2,8-Quinolinediol

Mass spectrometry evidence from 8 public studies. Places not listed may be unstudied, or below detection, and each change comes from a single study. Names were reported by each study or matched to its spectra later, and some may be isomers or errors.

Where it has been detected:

• feces (Homo sapiens) [2 studies]
• skeletal muscle (Bos taurus) [1 study]
• urine (Homo sapiens) [1 study]
• stomach contents (Mus musculus) [1 study]
• cecal contents (Mus musculus) [1 study]
• colon contents (Mus musculus) [1 study]
• feces (Mus musculus) [1 study]
• rumen fluid (Ovis aries) [1 study]
• feces (microbial community with Homo sapiens) [1 study]

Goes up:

• feces of adult male C57BL/6J mice | conventionally raised vs germ-free | 100-fold (n=9)

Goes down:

• luminal contents of the cecum of C57BL/6 mice | amoxicillin vs vehicle | 290-fold (n=6)
• luminal contents of the colon of C57BL/6 mice | amoxicillin vs vehicle | 270-fold (n=5)
• luminal contents of the distal small intestine of C57BL/6 mice | amoxicillin vs vehicle | 3.8-fold (n=6)
• cooked pectoralis profundus muscle of Black Angus cattle | pasture-finished vs grain-finished | 2.9-fold (n=18)